**Wdr92, RCG23253, isoform CRA_a in Rattus norvegicus**

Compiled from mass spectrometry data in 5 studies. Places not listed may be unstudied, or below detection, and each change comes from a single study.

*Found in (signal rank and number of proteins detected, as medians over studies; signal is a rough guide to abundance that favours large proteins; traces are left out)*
- heart primordium | #1600 of 7200 (1 study)
- primitive heart tube | #2400 of 7100 (1 study)
- spermatids | #2000 of 4200 (1 study)
- spermatocytes | #2100 of 4300 (1 study)
- left ventricle | #3100 of 5400 (1 study)
- R28 cells | #2800 of 4200 (1 study)
- left atrium | #3400 of 5600 (1 study)
- right atrium | #3400 of 5700 (1 study)
- neurointermediate lobe of pituitary | #5200 of 7800 (1 study)